Toxoplasma gondii Uncharacterized protein (TGGT1_240060)

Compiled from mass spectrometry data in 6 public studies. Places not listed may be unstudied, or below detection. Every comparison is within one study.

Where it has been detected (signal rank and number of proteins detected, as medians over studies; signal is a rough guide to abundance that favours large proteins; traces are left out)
cultured cells; no. 180 of 2600 (1 study)
tachyzoites; no. 540 of 4400 (3 studies, 230 to 950)

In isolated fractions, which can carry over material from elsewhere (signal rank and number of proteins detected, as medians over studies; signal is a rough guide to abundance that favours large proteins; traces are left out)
tachyzoites, secreted proteins; no. 140 of 610 (1 study)

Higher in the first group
Toxoplasma gondii infection vs uninfected — cultured human cells — quantified only in infected (n=6)
iron depletion (deferoxamine) vs control — Toxoplasma gondii GT1 tachyzoites purified from infected human foreskin fibroblast cultures — 1.6× (n=3)